== CG13630 (Methionine aminopeptidase 1) in Drosophila melanogaster ==

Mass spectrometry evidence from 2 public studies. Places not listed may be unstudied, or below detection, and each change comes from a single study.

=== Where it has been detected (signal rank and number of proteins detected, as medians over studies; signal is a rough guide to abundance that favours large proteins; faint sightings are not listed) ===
* S2R+ cells: #1000 of 4200 (1 study)
* whole body: #1100 of 3100 (1 study)

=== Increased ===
* Drosophila S2R+ cells; Fl(2)d knockdown vs lacZ control knockdown: 1.5-fold (n=4)